Drosophila melanogaster Laminin subunit alpha (LanA)

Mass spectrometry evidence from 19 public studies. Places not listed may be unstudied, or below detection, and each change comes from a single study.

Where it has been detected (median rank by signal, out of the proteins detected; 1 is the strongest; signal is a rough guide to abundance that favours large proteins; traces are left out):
• female reproductive tract; #51 of 1700 (1 study)
• trachea; #55 of 700 (1 study)
• male accessory gland; #96 of 1500 (1 study)
• testis; #280 of 5700 (1 study)
• whole body; #310 of 3100 (3 studies, 250 to 530)
• head; #410 of 4600 (4 studies, 89 to 1100)
• flight muscle; #350 of 2200 (1 study)
• midgut; #340 of 1900 (2 studies, 250 to 420)
• prepupa; #840 of 6900 (1 study)
• larva; #860 of 5100 (2 studies, 720 to 990)
• S2R+ cells; #830 of 4200 (1 study)

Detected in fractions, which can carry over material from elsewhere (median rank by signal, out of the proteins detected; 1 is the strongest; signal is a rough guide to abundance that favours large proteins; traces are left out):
• S2 cells, lipid droplets; #430 of 4100 (1 study)
• brain, mitochondria; #540 of 2000 (1 study)
• Kc167 cells, nucleus; #910 of 3600 (1 study)

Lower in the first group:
• P. entomophila infection (16 h) vs uninfected — dissected guts of adult female Drosophila melanogaster — 1.6× (n=5)

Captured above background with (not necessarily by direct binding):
• Golgi Mgat2-TurboID vs lacZ without TurboID — NeutrAvidin pull-downs of biotinylated proteins from fat body of Drosophila melanogaster larvae 6 h after wing imaginal disc ablation — quantified only in Golgi Mgat2-TurboID (n=3)
• Golgi Mgat2-TurboID vs lacZ without TurboID — NeutrAvidin pull-downs of biotinylated proteins from fat body of non-ablated Drosophila melanogaster larvae, sampled at the 0 h time point — quantified only in Golgi Mgat2-TurboID (n=3)
• Golgi Mgat2-TurboID vs lacZ without TurboID — NeutrAvidin pull-downs of biotinylated proteins from fat body of non-ablated Drosophila melanogaster larvae, sampled at the 6 h time point — 78× (n=3)
• Golgi Mgat2-TurboID vs lacZ control without TurboID — biotinylated proteins pulled down from larval hemolymph of Drosophila melanogaster expressing a biotin ligase in the fat body — 19× (n=3)
• ER BirA*G3-ER vs lacZ control without TurboID — biotinylated proteins pulled down from larval hemolymph of Drosophila melanogaster expressing a biotin ligase in the fat body — 21× (n=3)
• Golgi Mgat2-TurboID vs cytosolic V5-TurboID — biotinylated proteins pulled down from larval hemolymph of Drosophila melanogaster expressing a biotin ligase in the fat body — 35× (n=3)
• Myc-GFP-Hakai long pull-down vs Myc-GFP alone — GFP-trap pull-downs from Drosophila S2R+ cells — quantified only in Hakai long (n=2)